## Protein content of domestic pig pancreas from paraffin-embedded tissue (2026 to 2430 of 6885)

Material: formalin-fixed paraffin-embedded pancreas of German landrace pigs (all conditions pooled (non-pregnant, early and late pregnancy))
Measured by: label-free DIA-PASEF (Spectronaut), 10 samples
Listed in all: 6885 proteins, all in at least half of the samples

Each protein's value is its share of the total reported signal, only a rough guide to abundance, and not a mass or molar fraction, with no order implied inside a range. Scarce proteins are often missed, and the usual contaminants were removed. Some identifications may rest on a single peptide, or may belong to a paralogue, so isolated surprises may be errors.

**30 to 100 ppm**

| symbol | name |
| --- | --- |
| AACS | Acetoacetyl-CoA synthetase |
| ABCD3 | ATP binding cassette subfamily D member 3 |
| ABCF3 | ATP binding cassette subfamily F member 3 |
| ABHD10 | Abhydrolase domain containing 10, depalmitoylase |
| ABLIM1 | Actin binding LIM protein 1 |
| ACADVL | Very long-chain specific acyl-CoA dehydrogenase, mitochondrial |
| ACOT13 | Acyl-CoA thioesterase 13 |
| ACP2 | Lysosomal acid phosphatase |
| ACSS1 | Acetyl-coenzyme A synthetase |
| ACYP2 | Acylphosphatase-2 |
| ADA | Adenosine deaminase |
| ADAR | Adenosine deaminase RNA specific |
| ADD1 | Adducin 1 |
| AGT | Angiotensinogen |
| AGTRAP | Angiotensin II receptor associated protein |
| AIP | AH receptor-interacting protein |
| AKAP9 | ELK domain-containing protein |
| ALG2 | Alpha-1,3/1,6-mannosyltransferase ALG2 |
| ANK2 | Uncharacterized protein |
| AP1M2 | AP-1 complex subunit mu-2 |
| AP3M1 | AP-3 complex subunit mu-1 |
| APOO | MICOS complex subunit |
| APOOL | MICOS complex subunit |
| ARFGEF3 | ARFGEF family member 3 |
| ARL6IP1 | ADP ribosylation factor like GTPase 6 interacting protein 1 |
| ARPC5 | Actin-related protein 2/3 complex subunit 5 |
| ARPC5L | Actin-related protein 2/3 complex subunit 5 |
| ASAH1 | ceramidase |
| ATAD1 | Outer mitochondrial transmembrane helix translocase |
| ATAD3A | ATPase family AAA domain containing 3A |
| ATG3 | Ubiquitin-like-conjugating enzyme ATG3 |
| ATL2 | Atlastin GTPase 2 |
| ATP6V1C1 | V-type proton ATPase subunit C |
| ATP6V1D | V-type proton ATPase subunit D |
| ATXN2L | Ataxin 2 like |
| BET1 | Bet1 golgi vesicular membrane trafficking protein |
| BICD2 | BICD cargo adaptor 2 |
| BNIP1 | BCL2 interacting protein 1 |
| BST1 | ADP-ribosyl cyclase/cyclic ADP-ribose hydrolase |
| C11orf98 | Chromosome 11 open reading frame 98 |
| C18orf32 | Chromosome 18 open reading frame 32 |
| CA4 | Carbonic anhydrase 4 |
| CADM4 | Cell adhesion molecule 4 |
| CAMK1D | Protein kinase domain-containing protein |
| CAMSAP3 | Calmodulin regulated spectrin associated protein family member 3 |
| CARS2 | cysteine--tRNA ligase |
| CC2D1A | Coiled-coil and C2 domain containing 1A |
| CCDC167 | Coiled-coil domain-containing protein 167 |
| CCDC22 | Coiled-coil domain-containing protein 22 |
| CD2BP2 | CD2 cytoplasmic tail binding protein 2 |
| CDC42EP1 | CDC42 effector protein 1 |
| CFL2 | Cofilin-2 |
| CGNL1 | Cingulin like 1 |
| CHD4 | DNA helicase |
| CHGB | Secretogranin-1 |
| CHPT1 | Cholinephosphotransferase 1 |
| CIAPIN1 | Anamorsin |
| CLASP2 | Cytoplasmic linker associated protein 2 |
| CLCC1 | Chloride channel CLIC-like protein 1 |
| CLEC3B | C-type lectin domain family 3 member B |
| CNN2 | Calponin-2 |
| COL5A1 | Collagen type V alpha 1 chain |
| COL5A2 | Collagen alpha-2(V) chain |
| COPS5 | COP9 signalosome subunit 5 |
| COPS6 | COP9 signalosome complex subunit 6 |
| COPS7A | COP9 signalosome subunit 7A |
| COQ8A | Atypical kinase COQ8A, mitochondrial |
| COX6A1 | Cytochrome c oxidase subunit |
| COX7B | Cytochrome c oxidase subunit 7B, mitochondrial |
| CPSF6 | Cleavage and polyadenylation specificity factor subunit 6 |
| CPT2 | Carnitine O-palmitoyltransferase 2, mitochondrial |
| CRAT | Carnitine O-acetyltransferase |
| CSK | Tyrosine-protein kinase |
| CTNND2 | Catenin delta 2 |
| CTPS2 | CTP synthase |
| CUL2 | Cullin 2 |
| CUL3 | Cullin 3 |
| CYFIP2 | Cytoplasmic FMR1-interacting protein |
| CYP3A29 | Cytochrome P450 3A29 |
| DCTN5 | Dynactin subunit 5 |
| DDX23 | RNA helicase |
| DDX42 | RNA helicase |
| DERA | deoxyribose-phosphate aldolase |
| DERL2 | Derlin |
| DHX58 | RNA helicase |
| DIP2B | Disco-interacting protein 2-like B |
| DNAJC25 | DnaJ homolog subfamily C member 25 |
| DRAP1 | DR1 associated protein 1 |
| DUSP12 | protein-tyrosine-phosphatase |
| DUSP28 | Dual specificity phosphatase 28 |
| DUSP3 | Dual specificity protein phosphatase |
| DYNC1LI1 | Dynein light intermediate chain |
| ECH1 | Enoyl-CoA hydratase 1 |
| EFHD1 | EF-hand domain family member D1 |
| EFL1 | Elongation factor like GTPase 1 |
| EHD1 | EH domain containing 1 |
| EIPR1 | EARP and GARP complex-interacting protein 1 |
| ELMO3 | Engulfment and cell motility 3 |
| ELP1 | Elongator complex protein 1 |
| EMC7 | ER membrane protein complex subunit 7 |
| EMILIN1 | Elastin microfibril interfacer 1 |
| ENDOG | Endonuclease |
| ENDOV | Endonuclease V |
| ENTPD7 | Ectonucleoside triphosphate diphosphohydrolase 7 |
| ENY2 | Transcription and mRNA export factor ENY2 |
| ERCC5 | ERCC excision repair 5, endonuclease |
| ERH | Enhancer of rudimentary homolog |
| ESRP1 | Epithelial splicing regulatory protein 1 |
| EXOC1 | Exocyst complex component 1 |
| EXOC4 | Exocyst complex component Sec8 |
| EXOSC6 | Exosome component 6 |
| FAF1 | Fas associated factor 1 |
| FAM114A2 | Family with sequence similarity 114 member A2 |
| FAM20B | Glycosaminoglycan xylosylkinase |
| FAM234A | Family with sequence similarity 234 member A |
| FAM98A | Family with sequence similarity 98 member A |
| FCSK | Fucose kinase |
| FDX1 | Adrenodoxin, mitochondrial |
| FECH | Ferrochelatase |
| FERMT2 | FERM domain containing kindlin 2 |
| FIP1L1 | Pre-mRNA 3'-end-processing factor FIP1 |
| FKBP1A | peptidylprolyl isomerase |
| FKBP9 | peptidylprolyl isomerase |
| FLNC | Filamin C |
| FN3K | protein-ribulosamine 3-kinase |
| GAS2 | Growth arrest specific 2 |
| GATD1 | Glutamine amidotransferase-like class 1 domain-containing protein 1 |
| GCHFR | GTP cyclohydrolase 1 feedback regulatory protein |
| GGACT | Gamma-glutamylaminecyclotransferase |
| GHDC | GH3 domain containing |
| GIPC2 | GIPC PDZ domain containing family member 2 |
| GNAO1 | Guanine nucleotide-binding protein G(o) subunit alpha |
| GOLT1B | Golgi transport 1B |
| GOSR2 | Golgi SNAP receptor complex member 2 |
| GPLD1 | Phosphatidylinositol-glycan-specific phospholipase D |
| GPR108 | G protein-coupled receptor 108 |
| GPS1 | G protein pathway suppressor 1 |
| GRAMD4 | GRAM domain containing 4 |
| GSK3B | Glycogen synthase kinase-3 beta |
| GTF3C1 | General transcription factor IIIC subunit 1 |
| GTPBP4 | Nucleolar GTP-binding protein 1 |
| GYS1 | Glycogen [starch] synthase |
| H6PD | Hexose-6-phosphate dehydrogenase/glucose 1-dehydrogenase |
| HARS2 | histidine--tRNA ligase |
| HEBP1 | Heme-binding protein 1 |
| HGS | Hepatocyte growth factor-regulated tyrosine kinase substrate |
| HMGN5 | High mobility group nucleosome-binding domain-containing protein 5 |
| HSD17B4 | Hydroxysteroid 17-beta dehydrogenase 4 |
| HSPA14 | Heat shock 70 kDa protein 14 |
| HSPB6 | Heat shock protein family B (small) member 6 |
| HTT | Huntingtin |
| IDI1 | isopentenyl-diphosphate Delta-isomerase |
| IFI44 | Uncharacterized protein |
| IPO9 | Importin 9 |
| ITIH2 | Inter-alpha-trypsin inhibitor heavy chain H2 |
| ITIH5 | Inter-alpha-trypsin inhibitor heavy chain 5 |
| KPNA4 | Importin subunit alpha |
| KRR1 | KRR1 small subunit processome component |
| LACTB2 | Endoribonuclease LACTB2 |
| LAMTOR4 | Ragulator complex protein LAMTOR4 |
| LANCL2 | LanC like 2 |
| LETM1 | Mitochondrial proton/calcium exchanger protein |
| LGMN | Legumain |
| LHPP | Phospholysine phosphohistidine inorganic pyrophosphate phosphatase |
| LIMS1 | LIM zinc-binding domain-containing protein |
| LIN7B | Protein lin-7 homolog |
| LNPK | Endoplasmic reticulum junction formation protein lunapark |
| LPL | Lipoprotein lipase |
| LRATD2 | LRAT domain containing 2 |
| LRPAP1 | Alpha-2-macroglobulin receptor-associated protein |
| LRPPRC | Leucine rich pentatricopeptide repeat containing |
| LSM14A | LSM14A mRNA processing body assembly factor |
| LUC7L3 | LUC7 like 3 pre-mRNA splicing factor |
| MACROH2A2 | Core histone macro-H2A |
| MAGOHB | Mago homolog B, exon junction complex subunit |
| MBLAC1 | Metallo-beta-lactamase domain-containing protein 1 |
| MBOAT7 | Lysophospholipid acyltransferase 7 |
| MCAM | Melanoma cell adhesion molecule |
| MCTS1 | Malignant T-cell-amplified sequence |
| MCU | Calcium uniporter protein |
| MDP1 | Magnesium dependent phosphatase 1 |
| ME3 | Malic enzyme |
| MGAT2 | Alpha-1,6-mannosyl-glycoprotein 2-beta-N-acetylglucosaminyltransferase |
| MIEN1 | Migration and invasion enhancer 1 |
| MINPP1 | Multiple inositol polyphosphate phosphatase 1 |
| MLIP | Muscular LMNA interacting protein |
| MLXIP | MLX interacting protein |
| MOB4 | MOB-like protein phocein |
| MORF4L2 | Mortality factor 4-like protein 2 |
| MOV10 | RNA helicase |
| MRPL12 | Mitochondrial ribosomal protein L12 |
| MSRA | peptide-methionine (S)-S-oxide reductase |
| MTA2 | Metastasis associated 1 family member 2 |
| MTPN | Myotrophin |
| MTREX | Exosome RNA helicase MTR4 |
| MTX1 | Metaxin-1 |
| MVB12A | Multivesicular body subunit 12A |
| MYO18A | Myosin XVIIIA |
| MYO6 | Unconventional myosin-VI |
| NAA10 | N-terminal amino-acid N(alpha)-acetyltransferase NatA |
| NAA50 | N-alpha-acetyltransferase 50 |
| NADSYN1 | Glutamine-dependent NAD(+) synthetase |
| NAE1 | NEDD8-activating enzyme E1 regulatory subunit |
| NAT10 | RNA cytidine acetyltransferase |
| NCK2 | Cytoplasmic protein |
| NCKAP1 | Nck-associated protein 1 |
| NCOA5 | Nuclear receptor coactivator 5 |
| NDUFA6 | NADH dehydrogenase [ubiquinone] 1 alpha subcomplex subunit 6 |
| NDUFA9 | NADH dehydrogenase [ubiquinone] 1 alpha subcomplex subunit 9, mitochondrial |
| NFIA | Nuclear factor 1 |
| NGLY1 | Peptide-N(4)-(N-acetyl-beta-glucosaminyl)asparagine amidase |
| NIFK | Nucleolar protein interacting with the FHA domain of MKI67 |
| NOP10 | Nucleolar protein 10 |
| NOXA1 | NADPH oxidase activator 1 |
| NPC2 | NPC intracellular cholesterol transporter 2 |
| NQO2 | N-ribosyldihydronicotinamide:quinone reductase 2 |
| NR2C2AP | Nuclear receptor 2C2 associated protein |
| NT5C2 | Cytosolic purine 5'-nucleotidase |
| NUCB1 | Nucleobindin-1 |
| NUDC | Nuclear migration protein nudC |
| NUDT16 | U8 snoRNA-decapping enzyme |
| NUDT18 | Nudix hydrolase 18 |
| NUP214 | Nuclear pore complex protein Nup214 isoform 2 |
| OGFOD3 | 2-oxoglutarate and iron dependent oxygenase domain containing 3 |
| OLFML3 | Olfactomedin like 3 |
| OPA1 | Dynamin-like 120 kDa protein, mitochondrial |
| P2RX4 | P2X purinoceptor |
| PACS1 | Phosphofurin acidic cluster sorting protein 1 |
| PARVA | Parvin alpha |
| PAWR | Pro-apoptotic WT1 regulator |
| PBLD | Phenazine biosynthesis like protein domain containing |
| PCDH1 | Protocadherin 1 |
| PDE12 | Phosphodiesterase 12 |
| PFAS | phosphoribosylformylglycinamidine synthase |
| PFDN6 | Prefoldin subunit 6 |
| PFKFB2 | 6-phosphofructo-2-kinase/fructose-2,6-bisphosphatase 2 |
| PGD | 6-phosphogluconate dehydrogenase, decarboxylating |
| PHAX | Phosphorylated adapter RNA export protein |
| PIN1 | Peptidyl-prolyl cis-trans isomerase |
| PITPNA | Phosphatidylinositol transfer protein alpha isoform |
| PKIB | cAMP-dependent protein kinase inhibitor beta |
| PKN2 | protein kinase C |
| PKP3 | Plakophilin 3 |
| PLCB1 | 1-phosphatidylinositol 4,5-bisphosphate phosphodiesterase |
| PLEKHA6 | Pleckstrin homology domain containing A6 |
| PLEKHF2 | Pleckstrin homology and FYVE domain containing 2 |
| PLSCR1 | Phospholipid scramblase |
| PM20D2 | Peptidase M20 domain containing 2 |
| PMVK | Phosphomevalonate kinase |
| PNN | Pinin |
| PNPT1 | polyribonucleotide nucleotidyltransferase |
| POLDIP3 | DNA polymerase delta interacting protein 3 |
| POLR1C | DNA-directed RNA polymerases I and III subunit RPAC1 |
| PPIL1 | Peptidyl-prolyl cis-trans isomerase |
| PPM1B | protein-serine/threonine phosphatase |
| PPM1K | Protein phosphatase, Mg2+/Mn2+ dependent 1K |
| PPP1R12A | Protein phosphatase 1 regulatory subunit |
| PPP4R1 | Protein phosphatase 4 regulatory subunit 1 |
| PPP5C | Serine/threonine-protein phosphatase |
| PRMT1 | type I protein arginine methyltransferase |
| PRPF3 | U4/U6 small nuclear ribonucleoprotein Prp3 |
| PRPF31 | U4/U6 small nuclear ribonucleoprotein Prp31 |
| PRPF4 | Pre-mRNA processing factor 4 |
| PRPF8 | Pre-mRNA processing factor 8 |
| PRPH | Peripherin |
| PRR15 | Proline rich 15 |
| PRR5 | Proline rich 5 |
| PRRC2A | BAT2 N-terminal domain-containing protein |
| PSIP1 | PC4 and SFRS1-interacting protein |
| PSMB4 | Proteasome subunit beta type-4 |
| PSMB9 | Proteasome subunit beta |
| PTBP2 | Polypyrimidine tract binding protein 2 |
| PTGR1 | Prostaglandin reductase 1 |
| PTPN11 | Tyrosine-protein phosphatase non-receptor type |
| PYGB | Alpha-1,4 glucan phosphorylase |
| QTRT1 | Queuine tRNA-ribosyltransferase catalytic subunit 1 |
| RAB26 | RAB26, member RAS oncogene family |
| RAB5C | RAB5C, member RAS onco family |
| RAB9A | RAB9A, member RAS onco family |
| RANGAP1 | Ran GTPase activating protein 1 |
| RAP1B | small monomeric GTPase |
| RAP2C | Ras-related protein Rap-2 |
| RBM10 | RNA binding motif protein 10 |
| RBM25 | RNA binding motif protein 25 |
| RBPJL | Recombination signal binding protein for immunoglobulin kappa J region like |
| RBX1 | E3 ubiquitin-protein ligase RBX1 |
| RCN1 | Reticulocalbin-1 |
| RENBP | N-acylglucosamine 2-epimerase |
| RFC4 | Replication factor C subunit 4 |
| RNMT | mRNA cap guanine-N7 methyltransferase |
| ROR1 | Receptor tyrosine kinase like orphan receptor 1 |
| RPA3 | Replication protein A3 |
| RPL37 | Ribosomal protein L37 |
| RRAS2 | Ras-related protein R-Ras2 |
| RRS1 | Ribosome biogenesis regulatory protein |
| RUFY1 | RUN and FYVE domain containing 1 |
| RUSF1 | RUS family member 1 |
| S100A6 | Protein S100-A6 |
| SAE1 | SUMO1 activating enzyme subunit 1 |
| SCAMP2 | Secretory carrier-associated membrane protein |
| SCP2 | Sterol carrier protein 2 |
| SCYL1 | N-terminal kinase-like protein |
| SDC2 | Syndecan |
| SEC14L1 | SEC14 like lipid binding 1 |
| SELENOS | Selenoprotein S |
| SEPSECS | O-phosphoseryl-tRNA(Sec) selenium transferase |
| SERINC5 | Serine incorporator 5 |
| SETD3 | protein-histidine N-methyltransferase |
| SGPP1 | Sphingosine-1-phosphate phosphatase 1 |
| SH3GL1 | Endophilin-A2 |
| SH3GLB2 | SH3 domain containing GRB2 like, endophilin B2 |
| SIAE | Sialic acid acetylesterase |
| SIGMAR1 | Sigma non-opioid intracellular receptor 1 |
| SLAIN1 | SLAIN motif family member 1 |
| SLC25A11 | Mitochondrial 2-oxoglutarate/malate carrier protein |
| SLC25A22 | Mitochondrial glutamate carrier 1 |
| SLC25A30 | Conserved oligomeric Golgi complex subunit 3 |
| SLC27A4 | long-chain-fatty-acid--CoA ligase |
| SLC44A1 | Choline transporter-like protein |
| SLC4A1 | Anion exchange protein |
| SLK | non-specific serine/threonine protein kinase |
| SMC3 | Structural maintenance of chromosomes protein |
| SMS | Spermine synthase |
| SMU1 | WD40 repeat-containing protein SMU1 |
| SNAP29 | Synaptosomal-associated protein 29 |
| SNF8 | Vacuolar-sorting protein SNF8 |
| SNRPC | U1 small nuclear ribonucleoprotein C |
| SNTB2 | Syntrophin beta 2 |
| SNX1 | Sorting nexin-1 |
| SNX18 | Sorting nexin 18 |
| SNX3 | Sorting nexin-3 |
| SNX6 | Sorting nexin |
| SORBS2 | Sorbin and SH3 domain-containing protein 2 |
| SORT1 | Sortilin 1 |
| SPRYD4 | SPRY domain containing 4 |
| SPTLC2 | Serine palmitoyltransferase long chain base subunit 2 |
| SQOR | Sulfide:quinone oxidoreductase, mitochondrial |
| SRSF5 | Serine and arginine rich splicing factor 5 |
| SSH3 | protein-serine/threonine phosphatase |
| SSRP1 | FACT complex subunit SSRP1 |
| STAMBP | STAM binding protein |
| STAU1 | Staufen double-stranded RNA binding protein 1 |
| STIM1 | Stromal interaction molecule 1 |
| STRN | Striatin |
| STX12 | Syntaxin 12 |
| STX4 | Syntaxin 4 |
| STX8 | Syntaxin 8 |
| SUPT4H1 | Transcription elongation factor SPT4 |
| SYNE2 | Spectrin repeat containing nuclear envelope protein 2 |
| SYNGR1 | Synaptogyrin |
| TBC1D15 | TBC1 domain family member 15 |
| TBC1D23 | TBC1 domain family member 23 |
| TBC1D4 | TBC1 domain family member 4 |
| TBC1D8B | TBC1 domain family member 8B |
| TBC1D9B | TBC1 domain family member 9B |
| TBCC | C-CAP/cofactor C-like domain-containing protein |
| THOC3 | THO complex 3 |
| THOP1 | Thimet oligopeptidase |
| THUMPD3 | THUMP domain containing 3 |
| TIA1 | TIA1 cytotoxic granule associated RNA binding protein |
| TIMM22 | Mitochondrial import inner membrane translocase subunit TIM22 |
| TIMM8B | Mitochondrial import inner membrane translocase subunit |
| TINAGL1 | Tubulointerstitial nephritis antigen like 1 |
| TIPRL | TIP41-like protein |
| TM9SF1 | Transmembrane 9 superfamily member |
| TMEM126A | Transmembrane protein 126A |
| TMEM238 | Transmembrane protein 238 |
| TMEM87A | Transmembrane protein 87A |
| TMUB1 | Transmembrane and ubiquitin like domain containing 1 |
| TNS2 | Tensin 2 |
| TOM1L1 | Target of myb1 like 1 membrane trafficking protein |
| TOM1L2 | Target of myb1 like 2 membrane trafficking protein |
| TPK1 | Thiamine pyrophosphokinase |
| TRAIP | TRAF interacting protein |
| TRAM1 | Translocating chain-associated membrane protein 1 |
| TRAPPC5 | Trafficking protein particle complex subunit 5 |
| TRIP11 | Thyroid hormone receptor interactor 11 |
| TSFM | Elongation factor Ts, mitochondrial |
| TSNAX | Translin-associated protein X |
| TTC38 | Tetratricopeptide repeat protein 38 |
| TXLNA | Taxilin alpha |
| TXNDC11 | Thioredoxin domain containing 11 |
| UBAP2L | Ubiquitin associated protein 2 like |
| UBE2D2 | Ubiquitin-conjugating enzyme E2 D2 |
| UBR4 | Ubiquitin protein ligase E3 component n-recognin 4 |
| UBTF | Upstream binding transcription factor |
| UBXN1 | UBX domain protein 1 |
| UPRT | Uracil phosphoribosyltransferase homolog |
| USP10 | Ubiquitin carboxyl-terminal hydrolase |
| USP16 | Ubiquitin carboxyl-terminal hydrolase 16 |
| USP39 | ubiquitinyl hydrolase 1 |
| USP9X | ubiquitinyl hydrolase 1 |
| VAMP2 | Vesicle-associated membrane protein 2 |
| VAMP5 | Vesicle associated membrane protein 5 |
| VPS45 | Vacuolar protein sorting 45 homolog |
| VPS52 | Vacuolar protein sorting-associated protein 52 homolog |
| VTI1A | Vesicle transport through interaction with t-SNAREs 1A |
| WBP11 | WW domain binding protein 11 |
| WDR26 | WD repeat-containing protein 26 |
| WDR77 | Methylosome protein WDR77 |
| XRCC1 | X-ray repair cross complementing 1 |
| ZC3HAV1 | Zinc finger CCCH-type antiviral protein 1 isoform 1 |
| ZNF330 | Zinc finger protein 330 |
| ZNF512 | Zinc finger protein 512 |
| ZNF622 | Zinc finger protein 622 |